COL6A1 Collagen type VI alpha 1 chain in Canis lupus [J9P889]

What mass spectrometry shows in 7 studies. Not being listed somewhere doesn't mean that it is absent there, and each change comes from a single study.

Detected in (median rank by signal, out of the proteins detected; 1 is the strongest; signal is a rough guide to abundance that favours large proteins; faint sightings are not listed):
- mammary tumor  #22 of 2000 (1 study)
- mammary gland stroma  #15 of 160 (1 study)
- bone  #23 of 110 (1 study)
- cerebrospinal fluid  #450 of 1000 (1 study)

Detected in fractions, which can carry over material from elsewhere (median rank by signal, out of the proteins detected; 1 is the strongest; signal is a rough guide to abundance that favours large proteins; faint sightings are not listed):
- adipose-derived mesenchymal stem cells, culture medium  #72 of 580 (2 studies, 60 to 83)
- cerebrospinal fluid, extracellular vesicles  #110 of 1300 (1 study)
- cerebrospinal fluid, SEC fraction 4  #120 of 1100 (1 study)
- cerebrospinal fluid, SEC fraction 5  #170 of 1200 (1 study)
- duodenum, mucus  #950 of 3300 (1 study)

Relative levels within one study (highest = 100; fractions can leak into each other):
- fractions of cerebrospinal fluid: extracellular vesicles 100, SEC fraction 4 66, SEC fraction 5 37, depleted of abundant proteins 8, down to whole 7

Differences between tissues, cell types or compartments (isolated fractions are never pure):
- pooled cerebrospinal fluid from dogs; SEC fraction 3 (EV-enriched) vs intact CSF: 16-fold higher (n=3)
- pooled cerebrospinal fluid from dogs; SEC fraction 3 vs SEC fraction 5: 2.2-fold higher (n=3)